Title: Canis lupus C1QB Adiponectin A

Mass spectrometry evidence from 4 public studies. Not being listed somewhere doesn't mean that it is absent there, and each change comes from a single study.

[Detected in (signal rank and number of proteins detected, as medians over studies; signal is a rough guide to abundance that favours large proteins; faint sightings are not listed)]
cerebrospinal fluid	no. 160 of 1000 (1 study)
blood plasma	no. 120 of 220 (1 study)
mammary tumor	no. 610 of 2000 (1 study)

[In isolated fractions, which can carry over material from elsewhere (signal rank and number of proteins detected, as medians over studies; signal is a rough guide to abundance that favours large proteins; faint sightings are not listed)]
cerebrospinal fluid, SEC fraction 4	no. 36 of 1100 (1 study)
cerebrospinal fluid, SEC fraction 5	no. 76 of 1200 (1 study)
cerebrospinal fluid, extracellular vesicles	no. 150 of 1300 (1 study)
blood serum, depleted of abundant proteins	no. 85 of 370 (1 study)
cerebrospinal fluid, depleted of abundant proteins	no. 150 of 1100 (1 study)

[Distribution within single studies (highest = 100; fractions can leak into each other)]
fractions of cerebrospinal fluid: SEC fraction 4 100, SEC fraction 5 26, whole 15, extracellular vesicles 13, down to depleted of abundant proteins 11

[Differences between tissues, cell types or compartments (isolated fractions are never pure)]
pooled cerebrospinal fluid from dogs | SEC fraction 3 vs SEC fraction 4 | 11-fold lower (n=3)